## Mature compared with immature zygotic embryos of maize Tuxpeño VS-535 [1-284 of 568]

Mature zygotic embryos of the tropical maize cultivar Tuxpeño VS-535 were compared with immature embryos from developing kernels. During maturation the embryo accumulates storage proteins and oil and acquires desiccation tolerance. Proteins were analysed by label-free shotgun mass spectrometry.

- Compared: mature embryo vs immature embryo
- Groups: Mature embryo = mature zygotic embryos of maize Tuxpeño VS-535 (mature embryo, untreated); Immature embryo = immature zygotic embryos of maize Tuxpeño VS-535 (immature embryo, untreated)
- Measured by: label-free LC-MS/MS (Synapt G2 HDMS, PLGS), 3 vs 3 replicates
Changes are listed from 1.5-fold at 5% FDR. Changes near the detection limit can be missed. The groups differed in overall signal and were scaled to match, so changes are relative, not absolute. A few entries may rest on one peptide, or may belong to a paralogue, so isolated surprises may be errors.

Of 1297 proteins compared, 305 were higher and 263 lower in “Mature embryo” than in “Immature embryo”.

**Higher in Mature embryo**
- OsI_13867 (Cupincin) — 110x, 3/3 agree
- LOC542382 (Globulin-2) — 110x, 3/3 agree
- B6UGJ0 (Globulin-1 S allele) — 110x, 3/3 agree
- ZEAMMB73_Zm00001d034413 (Globulin-2) — 100x, 3/3 agree
- Glb1-S (Vicilin-like embryo storage protein) — 51x, 3/3 agree
- Glb1-L (Vicilin-like embryo storage protein) — 51x, 3/3 agree
- O81253 (Globulin-1) — 50x, 3/3 agree
- Q94FF0 (Globulin 1) — 50x, 3/3 agree
- Q94FF1 (Globulin 1) — 50x, 3/3 agree
- ZEAMMB73_Zm00001d033447 (Globulin-1 S allele) — 50x, 3/3 agree
- Q94FF4 (Globulin 1) — 49x, 3/3 agree
- GLB1 (Globulin-1 S allele) — 48x, 3/3 agree
- Q9SBE9 (Globulin-1) — 48x, 3/3 agree
- GLB1_0 (Globulin-1 S allele) — 48x, 3/3 agree
- O81256 (Globulin-1) — 47x, 3/3 agree
- ZEAMMB73_Zm00001d003801 (Vicilin-like seed storage protein) — 47x, 3/3 agree
- Q9SBE8 (Globulin-1) — 47x, 3/3 agree
- glb-1 (Globulin-1) — 46x, 3/3 agree
- glbl (Globulin-1) — 45x, 3/3 agree
- O81255 (Globulin-1) — 45x, 3/3 agree
- O81250 (Globulin-1) — 45x, 3/3 agree
- Q9SBE6 (Globulin-1) — 44x, 3/3 agree
- Q9SBE7 (Globulin-1) — 44x, 3/3 agree
- Q94FF6 (Globulin 1) — 44x, 3/3 agree
- O81251 (Globulin-1) — 44x, 3/3 agree
- Q9SBF1 (Globulin-1) — 43x, 3/3 agree
- O81252 (Globulin-1) — 43x, 3/3 agree
- Q9SBF0 (Globulin-1) — 43x, 3/3 agree
- Q9SBF2 (Globulin-1) — 43x, 3/3 agree
- Q94FF8 (Globulin 1) — 43x, 3/3 agree
- Q94FE7 (Globulin 1) — 43x, 3/3 agree
- Q94FF7 (Globulin 1) — 43x, 3/3 agree
- O81249 (Globulin-1) — 43x, 3/3 agree
- Q94FE9 (Globulin 1) — 43x, 3/3 agree
- Q94FE8 (Globulin 1) — 43x, 3/3 agree
- Q93WG6 (Globulin 1) — 43x, 3/3 agree
- O81254 (Globulin-1) — 43x, 3/3 agree
- Q94FF2 (Globulin 1) — 43x, 3/3 agree
- LOC103639475 (Vicilin-like seed storage protein) — 36x, 3/3 agree
- ZEAMMB73_Zm00001d048176 (Vicilin-like seed storage protein) — 35x, 3/3 agree
- At2g18540 (Vicilin-like seed storage protein) — 33x, 3/3 agree
- LOC100283693 (Legumin-like protein) — 18x, 3/3 agree
- B6TMT0 (Uncharacterized protein) — 17x, 3/3 agree
- LOC542263 (Oleosin) — 11x, 3/3 agree
- OLE16 (Oleosin Zm-I) — 11x, 3/3 agree
- B6T305 (Oleosin) — 11x, 3/3 agree
- B6UGS3 (Oleosin) — 11x, 3/3 agree
- B6UGN9 (Oleosin) — 7.7x, 3/3 agree
- OLE18_0 (Oleosin) — 7.7x, 3/3 agree
- B6UH21 (Oleosin 18 kDa) — 7.1x, 3/3 agree
- B4FNZ9 (General stress protein 39) — 6.5x, 3/3 agree
- ZEAMMB73_Zm00001d006796 (NAD(P)-binding Rossmann-fold superfamily protein) — 6.4x, 3/3 agree
- OLE18 (Oleosin Zm-II) — 6.2x, 3/3 agree
- LOC541780 (Chaperone protein ClpB1) — 5.6x, 3/3 agree
- Zm00014a_025137 (Aspartic proteinase oryzasin-1) — 5.6x, 3/3 agree
- ZEAMMB73_Zm00001d035621 (Aspartic proteinase A1) — 5.6x, 3/3 agree
- CLPB1 (Chaperone protein ClpB1) — 5.6x, 3/3 agree
- ZEAMMB73_Zm00001d021789 (SH3 domain-containing protein) — 5.4x, 3/3 agree
- ZEAMMB73_Zm00001d032742 (Aspartic proteinase A1) — 5.3x, 3/3 agree
- B6TSQ9 (Aspartic proteinase oryzasin-1) — 5.3x, 3/3 agree
- HSP101 (Heat shock protein HSP101) — 5.1x, 3/3 agree
- ZEAMMB73_Zm00001d009594 (Aspartic proteinase A1) — 4.8x, 3/3 agree
- ZEAMMB73_Zm00001d038045 (Aspartic proteinase A1) — 4.7x, 3/3 agree
- ZEAMMB73_Zm00001d039043 (Aspartic proteinase A1) — 4.3x, 3/3 agree
- LOC100282399 (Aspartic proteinase A1) — 4.3x, 3/3 agree
- Os05g0567100_5 (Aspartic proteinase oryzasin-1) — 4.3x, 3/3 agree
- ZEAMMB73_Zm00001d038806 (Chaperone protein ClpB1) — 4.3x, 3/3 agree
- Os05g0567100_4 (Aspartic proteinase oryzasin-1) — 4.1x, 3/3 agree
- B4G0Z7 (Uncharacterized protein) — 3.8x, 3/3 agree
- Zm00014a_041938 (Uncharacterized protein) — 3.8x, 3/3 agree
- ZEAMMB73_Zm00001d030698 (Uncharacterized protein) — 3.8x, 3/3 agree
- B6T706 (Aspartic proteinase oryzasin-1) — 3.8x, 3/3 agree
- ZEAMMB73_Zm00001d037859 (Superoxide dismutase) — 3.7x, 3/3 agree
- ZEAMMB73_Zm00001d045293 (Aspartic proteinase A1) — 3.6x, 3/3 agree
- LOC100193398 (Superoxide dismutase) — 3.5x, 3/3 agree
- SODA.3 (Superoxide dismutase [Mn] 3.4, mitochondrial) — 3.4x, 3/3 agree
- LOC542764 (Superoxide dismutase) — 3.4x, 3/3 agree
- ZEAMMB73_Zm00001d009990 (Superoxide dismutase) — 3.4x, 3/3 agree
- C5IHD4 (Pyruvate_ phosphate dikinase) — 3.3x, 3/3 agree
- GlxI (Lactoylglutathione lyase) — 3.3x, 3/3 agree
- C5IHE4 (Pyruvate_ phosphate dikinase) — 3.2x, 3/3 agree
- C5IHC4 (Pyruvate_ phosphate dikinase) — 3.2x, 3/3 agree
- SODA.1 (Superoxide dismutase [Mn] 3.2, mitochondrial) — 3.1x, 3/3 agree
- C5IHE1 (Pyruvate_ phosphate dikinase) — 3.1x, 3/3 agree
- GLYI-11_3 (Lactoylglutathione lyase) — 3.1x, 3/3 agree
- Q43273 (Superoxide dismutase) — 3x, 3/3 agree

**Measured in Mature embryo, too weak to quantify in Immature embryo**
- PER1_1 (1-Cys peroxiredoxin PER1) — 3/3 replicates
- PER1 (1-Cys peroxiredoxin PER1) — 3/3 replicates
- LOC100037830 (Thioredoxin domain-containing protein) — 3/3 replicates
- B6SJB3 (Peroxiredoxin) — 3/3 replicates
- OBAP2A (Oil body-associated protein 2A) — 3/3 replicates
- ZEAMMB73_Zm00001d043464 (Oil body-associated protein 2A) — 3/3 replicates
- LOC100280618 (Dirigent protein) — 3/3 replicates
- ZEAMMB73_Zm00001d035559 (Dirigent protein) — 3/3 replicates
- B6SJK9 (Dirigent protein) — 3/3 replicates
- SALT_2 (Dirigent protein) — 3/3 replicates
- ZEAMMB73_Zm00001d013494 (Oleosin) — 3/3 replicates
- B6T887 (Salt tolerance protein) — 3/3 replicates
- LEA14-A_1 (Late embryogenesis abundant protein Lea14-A) — 3/3 replicates
- B6STY9 (Salt tolerance protein) — 3/3 replicates
- ZEAMMB73_Zm00001d040026 (Bowman-Birk type trypsin inhibitor) — 3/3 replicates
- LOC100274196 (Bowman-Birk type trypsin inhibitor) — 3/3 replicates
- BBBI (Bowman-Birk type trypsin inhibitor) — 3/3 replicates
- AR3 (Aldose reductase) — 3/3 replicates
- Zm00014a_044671 (Poly [ADP-ribose] polymerase) — 3/3 replicates
- ZEAMMB73_Zm00001d016694 (Poly [ADP-ribose] polymerase 3) — 3/3 replicates
- ZEAMMB73_Zm00001d038449 (Sorting nexin 2B) — 3/3 replicates
- OBAP1A (Oil body-associated protein 1A) — 3/3 replicates
- OLP1_0 (Osmotin-like protein) — 3/3 replicates
- B4FK87 (Chitin-binding type-1 domain-containing protein) — 3/3 replicates
- chiA (Chitinase) — 3/3 replicates
- Zm00014a_034839 (Uncharacterized protein YsfE) — 3/3 replicates
- Zm00014a_029283 (Dirigent protein) — 3/3 replicates
- CHIA_0 (Endochitinase A) — 3/3 replicates
- B6TEL0 (Endochitinase A) — 3/3 replicates
- LOC100502041 (Dirigent protein) — 3/3 replicates
- ALDR_0 (Aldose reductase) — 3/3 replicates
- lox3 (Lipoxygenase) — 3/3 replicates
- Q9AXG8 (Lipoxygenase) — 3/3 replicates
- ZEAMMB73_Zm00001d033623 (Lipoxygenase) — 3/3 replicates
- Os03g0700400 (Putative linoleate 9S-lipoxygenase 3) — 3/3 replicates
- B6UHC9 (11-beta-hydroxysteroid dehydrogenase-like 5) — 3/3 replicates
- LOC100280456 (Glyoxalase family protein superfamily) — 3/3 replicates
- HSD5 (11-beta-hydroxysteroid dehydrogenase-like 5) — 3/3 replicates
- ZEAMMB73_Zm00001d034801 (11-beta-hydroxysteroid dehydrogenase-like 5) — 3/3 replicates
- ZEAMMB73_Zm00001d035626 (SapB_2 domain-containing protein) — 3/3 replicates
- ZEAMMB73_Zm00001d035558 (Dirigent protein) — 3/3 replicates
- SALT_1 (Dirigent protein) — 3/3 replicates
- LOC100304441 (Dirigent protein) — 3/3 replicates
- ZEAMMB73_Zm00001d035561 (Dirigent protein) — 3/3 replicates
- ZEAMMB73_Zm00001d042926 (Osmotin-like protein) — 3/3 replicates
- ZEAMMB73_Zm00001d035562 (Jacalin-type lectin domain-containing protein) — 3/3 replicates
- TSJT1_2 (Stem-specific protein TSJT1) — 3/3 replicates
- At2g28490 (Vicilin-like seed storage protein) — 3/3 replicates
- ZEAMMB73_Zm00001d029062 (Vicilin-like seed storage protein) — 3/3 replicates
- ZEAMMB73_Zm00001d049404 (Putative glyoxalase family protein) — 3/3 replicates
- C4JBH8 (Jacalin-type lectin domain-containing protein) — 3/3 replicates
- B4F9S2 (Jacalin-type lectin domain-containing protein) — 3/3 replicates
- Zm00014a_008307 (Leucine aminopeptidase 2_ chloroplastic) — 3/3 replicates
- C5IHE2 (Cytosolic orthophosphate dikinase) — 3/3 replicates
- LOC100285281 (Ethylene-responsive protein) — 3/3 replicates
- ZEAMMB73_Zm00001d029708 (Glutathione S-transferase GST 30) — 3/3 replicates
- At3g01520_5 (Universal stress protein A-like protein) — 3/3 replicates
- ZEAMMB73_Zm00001d034027 (Ethylene-responsive protein) — 3/3 replicates
- B6U2R1 (Ethylene-responsive protein) — 3/3 replicates
- ZEAMMB73_Zm00001d040613 (Stress-inducible membrane pore protein) — 3/3 replicates
- OEP162_0 (Outer envelope pore protein 16-2_ chloroplastic) — 3/3 replicates
- LOC100286246 (Stress-inducible membrane pore protein) — 3/3 replicates
- LOC732753 (Cysteine proteinase inhibitor) — 3/3 replicates
- SALT_4 (Dirigent protein) — 3/3 replicates
- B6T883 (Cysteine proteinase inhibitor) — 3/3 replicates
- RPS23B (40S ribosomal protein S23-2) — 3/3 replicates
- LOC100283989 (Stem-specific protein TSJT1) — 3/3 replicates
- GSTU6_15 (Putative glutathione S-transferase GSTU6) — 3/3 replicates
- cc4 (Cysteine proteinase inhibitor) — 3/3 replicates
- aos2 (Cytochrome P450 CYP74A19) — 3/3 replicates
- CYP74A2_1 (Allene oxide synthase 2) — 3/3 replicates
- P46517 (Late embryogenesis abundant protein EMB564) — 3/3 replicates
- B6SUP5 (Cytochrome P450 CYP74A19) — 3/3 replicates
- LOC542384 (Embryo specific protein1) — 3/3 replicates
- B7ZY42 (hydroperoxide dehydratase) — 3/3 replicates
- LOC103636567 (Chaperone protein ClpB3 chloroplastic) — 3/3 replicates
- ZEAMMB73_Zm00001d031727 (Sorbitol dehydrogenase) — 3/3 replicates
- ZEAMMB73_Zm00001d043628 (Ketol-acid reductoisomerase chloroplastic) — 3/3 replicates
- C5IHE3 (Truncated cytosolic orthophosphate dikinase) — 3/3 replicates
- ASPR_0 (Phytepsin) — 3/3 replicates
- Zm00014a_012937 (Stem-specific protein TSJT1) — 3/3 replicates
- ZEAMMB73_Zm00001d032764 (Aspartic proteinase A1) — 3/3 replicates

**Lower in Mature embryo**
- LOC542247 (Sucrose synthase) — 3.5x, 3/3 agree
- ZEAMMB73_Zm00001d047253 (Sucrose synthase) — 3.5x, 3/3 agree
- SUS1 (Sucrose synthase 2) — 3.5x, 3/3 agree
- SUS1_0 (Sucrose synthase) — 3.5x, 3/3 agree
- sh1 (Sucrose synthase) — 3.4x, 3/3 agree
- B6TB29 (Fructokinase-2) — 3.4x, 3/3 agree
- C0PM42 (Sucrose synthase) — 3.4x, 3/3 agree
- PHB2 (Prohibitin) — 3.4x, 2/2 agree
- B6THF2 (Fructokinase-2) — 3.3x, 3/3 agree
- B6TP93 (Fructokinase-2) — 3.2x, 3/3 agree
- C0PKE2 (2-Hacid_dh domain-containing protein) — 3.2x, 2/2 agree
- B6TPJ8 (Fructokinase-2) — 3.2x, 3/3 agree
- ZEAMMB73_Zm00001d035037 (Fructokinase-2) — 3.1x, 3/3 agree
- B6T8L6 (Fructokinase-2) — 3.1x, 3/3 agree
- ZEAMMB73_Zm00001d035038 (Fructokinase-like 1 chloroplastic) — 3.1x, 3/3 agree
- FRK2 (Fructokinase-2) — 3.1x, 3/3 agree
- B6TB39 (Fructokinase-2) — 3.1x, 3/3 agree
- B7ZYU3 (PfkB domain-containing protein) — 3x, 3/3 agree
- B6U1D7 (Sucrose synthase) — 3x, 3/3 agree
- SH-1 (Sucrose synthase 1) — 2.8x, 3/3 agree
- Zm00014a_011218 (Sucrose synthase) — 2.8x, 3/3 agree
- ZEAMMB73_Zm00001d045042 (Sucrose synthase) — 2.8x, 3/3 agree
- C4J316 (D-3-phosphoglycerate dehydrogenase) — 2.7x, 3/3 agree
- LOC100280735 (D-3-phosphoglycerate dehydrogenase) — 2.7x, 3/3 agree
- PGDH1_2 (D-3-phosphoglycerate dehydrogenase) — 2.7x, 3/3 agree
- PGDH1_1 (D-3-phosphoglycerate dehydrogenase) — 2.6x, 3/3 agree
- ZEAMMB73_Zm00001d034593 (14-3-3-like protein GF14 nu) — 2.4x, 3/3 agree
- B6SHF0 (14-3-3-like protein) — 2.4x, 3/3 agree
- ZEAMMB73_Zm00001d019635 (Actin-7) — 2.4x, 2/2 agree
- LOC103645840 (D-3-phosphoglycerate dehydrogenase) — 2.4x, 3/3 agree
- ZEAMMB73_Zm00001d016605 (Actin-7) — 2.4x, 2/2 agree
- B6SL40 (D-3-phosphoglycerate dehydrogenase) — 2.4x, 3/3 agree
- B6SHK4 (14-3-3-like protein) — 2.4x, 3/3 agree
- ACT7_5 (Actin-7) — 2.4x, 3/3 agree
- Zm00014a_008725 (Triosephosphate isomerase_ cytosolic) — 2.4x, 2/2 agree
- C7F8N7 (Actin) — 2.3x, 3/3 agree
- B6T5K6 (Actin-1) — 2.3x, 3/3 agree
- ACT1_5 (Actin-1) — 2.3x, 3/3 agree
- Zm00014a_044478 (ATP-citrate synthase beta chain protein 1) — 2.3x, 2/2 agree
- Q5XPI0 (Putative 14-3-3 protein) — 2.3x, 2/2 agree
- ZEAMMB73_Zm00001d031688 (Putative 14-3-3 protein) — 2.3x, 2/2 agree
- B4FCY0 (Elongation factor 1-gamma 2) — 2.3x, 3/3 agree
- LOC100282267 (Actin-1) — 2.3x, 3/3 agree
- ZEAMMB73_Zm00001d016508 (Actin-7) — 2.3x, 2/2 agree
- Q84QI1 (Actin) — 2.3x, 3/3 agree
- ZEAMMB73_Zm00001d052796 (14-3-3-like protein A) — 2.3x, 2/2 agree
- ZEAMMB73_Zm00001d049239 (Adenosylhomocysteinase) — 2.2x, 3/3 agree
- GF14A_0 (14-3-3-like protein GF14-A) — 2.2x, 3/3 agree
- ZEAMMB73_Zm00001d002051 (D-3-phosphoglycerate dehydrogenase 3 chloroplastic) — 2.2x, 3/3 agree
- ZEAMMB73_Zm00001d040603 (ATP-citrate synthase beta chain protein 2) — 2.2x, 2/2 agree
- ZEAMMB73_Zm00001d004087 (Actin-7) — 2.2x, 3/3 agree
- ZEAMMB73_Zm00001d014030 (Malate dehydrogenase) — 2.2x, 3/3 agree
- rf1-C1-g4 (T-complex protein 1 subunit beta) — 2.2x, 3/3 agree
- GF14C_1 (14-3-3-like protein GF14-C) — 2.2x, 3/3 agree
- LOC100282150 (Adenosylhomocysteinase) — 2.1x, 3/3 agree
- B6T440 (Adenosylhomocysteinase) — 2.1x, 3/3 agree
- SAHH (Adenosylhomocysteinase) — 2.1x, 3/3 agree
- ZEAMMB73_Zm00001d054084 (60S ribosomal protein L9-1) — 2.1x, 2/2 agree
- LOC100283215 (14-3-3-like protein A) — 2.1x, 3/3 agree
- B6T8X5 (T-complex protein 1 subunit beta) — 2.1x, 3/3 agree
- ZEAMMB73_Zm00001d040257 (T-complex protein 1 subunit beta) — 2.1x, 3/3 agree
- CCT2_3 (T-complex protein 1 subunit beta) — 2.1x, 3/3 agree
- Q6B7Q9 (RuBisCo subunit binding-protein beta subunit) — 2.1x, 2/2 agree
- B6TGG2 (2_3-bisphosphoglycerate-independent phosphoglycerate mutase) — 2.1x, 3/3 agree
- ZEAMMB73_Zm00001d042282 (Aldolase-type TIM barrel family protein) — 2.1x, 2/2 agree
- RPL9_3 (60S ribosomal protein L9) — 2.1x, 2/2 agree
- LOC100283325 (60S ribosomal protein L9) — 2.1x, 2/2 agree
- ZEAMMB73_Zm00001d003298 (Actin-7) — 2.1x, 3/3 agree
- LOC100279513 (Transket_pyr domain-containing protein) — 2.1x, 3/3 agree
- APX1_5 (L-ascorbate peroxidase 1_ cytosolic) — 2.1x, 3/3 agree
- LOC103639279 (APx1-Cytosolic Ascorbate Peroxidase) — 2.1x, 3/3 agree
- tal_0 (Transaldolase) — 2.1x, 2/2 agree
- B6TJV4 (14-3-3-like protein A) — 2.1x, 3/3 agree
- Zm00014a_035405 (Acetyl-CoA acetyltransferase_ cytosolic 1) — 2x, 2/2 agree
- ZEAMMB73_Zm00001d012518 (2_3-bisphosphoglycerate-independent phosphoglycerate mutase) — 2x, 3/3 agree
- ZEAMMB73_Zm00001d029416 (Putative acetyl-CoA acetyltransferase cytosolic 2) — 2x, 3/3 agree
- Os07g0614500_1 (Elongation factor 1-delta 1) — 2x, 3/3 agree
- Zm00014a_013980 (Malate dehydrogenase) — 2x, 3/3 agree
- LOC100280823 (Triose phosphate isomerase5) — 2x, 3/3 agree
- APX1_6 (L-ascorbate peroxidase 1_ cytosolic) — 2x, 3/3 agree
- Q7SIC9 (Transketolase, chloroplastic) — 2x, 3/3 agree
- B8A0W7 (phosphopyruvate hydratase) — 2x, 3/3 agree
- ZEAMMB73_Zm00001d045431 (Enolase 1) — 2x, 3/3 agree
- B6THN2 (RuBisCO large subunit-binding protein subunit beta) — 2x, 3/3 agree
- Zm00014a_001064 (14-3-3-like protein GF14-C) — 2x, 3/3 agree

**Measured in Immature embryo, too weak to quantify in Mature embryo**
- ZEAMMB73_Zm00001d010920 (S-adenosylmethionine synthase) — 3/3 replicates
- SAM1_1 (S-adenosylmethionine synthase) — 3/3 replicates
- SAM1_0 (S-adenosylmethionine synthase) — 3/3 replicates
- B6UB80 (S-adenosylmethionine synthase) — 3/3 replicates
- ZEAMMB73_Zm00001d034547 (DUF642 domain-containing protein) — 3/3 replicates
- B6TYL3 (S-adenosylmethionine synthase) — 3/3 replicates
- LOC100277106 (DUF642 domain-containing protein) — 3/3 replicates
- B6TPA2 (DUF642 domain-containing protein) — 3/3 replicates
- ANT2 (ADP_ATP carrier protein 2_ mitochondrial) — 3/3 replicates
- ZEAMMB73_Zm00001d029087 (Sucrose synthase) — 3/3 replicates
- G6PGH2 (6-phosphogluconate dehydrogenase_ decarboxylating) — 3/3 replicates
- ZEAMMB73_Zm00001d029091 (Sucrose synthase) — 3/3 replicates
- ZEAMMB73_Zm00001d051685 (ADP_ATP carrier protein 2_ mitochondrial) — 3/3 replicates
- ZEAMMB73_Zm00001d017857 (ADP_ATP carrier protein) — 3/3 replicates
- ANT1 (ADP,ATP carrier protein 1, mitochondrial) — 3/3 replicates
- ANT1_1 (ADP_ATP carrier protein 1_ mitochondrial) — 3/3 replicates
- B6TP36 (Prohibitin) — 3/3 replicates
- PHB3_0 (Prohibitin-3_ mitochondrial) — 3/3 replicates
- SUS4_1 (Sucrose synthase) — 3/3 replicates
- VATA_2 (V-type proton ATPase catalytic subunit A) — 3/3 replicates
- B6UH55 (Vacuolar ATP synthase catalytic subunit A) — 3/3 replicates
- LOC542327 (Vacuolar proton pump3) — 3/3 replicates
- ZEAMMB73_Zm00001d009146 (S-adenosylmethionine synthase) — 3/3 replicates
- LOC100282324 (S-adenosylmethionine synthase) — 3/3 replicates
- SAMS1_0 (S-adenosylmethionine synthase) — 3/3 replicates
- LOC100194360 (S-adenosylmethionine synthase) — 3/3 replicates
- SAMS1_1 (S-adenosylmethionine synthase) — 3/3 replicates
- B6T681 (S-adenosylmethionine synthase) — 3/3 replicates
- P49087 (V-type proton ATPase catalytic subunit A) — 3/3 replicates
- ZEAMMB73_Zm00001d038649 (14-3-3-like protein GF14 nu) — 3/3 replicates
- LOC103626513 (Translationally-controlled tumor protein) — 3/3 replicates

Storage globulins are roughly 40–110-fold higher in the mature embryo, and oleosin Zm-II is about sixfold higher. Another oleosin, oil-body-associated protein, LEA14 and the dormancy-associated 1-Cys peroxiredoxin PER1 were detected only there, together marking the seed maturation and desiccation program. The immature embryo has more sucrose synthase, fructokinases and S-adenosylmethionine synthase, in line with active sucrose use and growth.